Probable aminopeptidase NPEPL1 (MGAL_10B055166) in Mytilus galloprovincialis [A0A8B6E1B2]

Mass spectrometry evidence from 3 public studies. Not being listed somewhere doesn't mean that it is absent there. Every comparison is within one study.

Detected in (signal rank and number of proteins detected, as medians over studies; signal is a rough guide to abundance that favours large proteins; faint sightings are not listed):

* gill [rank 1000 of 3600 (1 study)]
* oocytes [rank 940 of 2700 (1 study)]
* hemocytes [rank 740 of 1100 (1 study)]